Homo sapiens RIT2 GTP-binding protein Rit2

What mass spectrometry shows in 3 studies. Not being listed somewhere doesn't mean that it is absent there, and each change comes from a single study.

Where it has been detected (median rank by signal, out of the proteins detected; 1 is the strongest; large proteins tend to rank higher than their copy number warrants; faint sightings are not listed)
- left ventricle  #2200 of 5000 (1 study)
- right atrium  #3000 of 5300 (1 study)
- prefrontal cortex  #4600 of 8500 (1 study)
- white matter  #4800 of 6900 (1 study)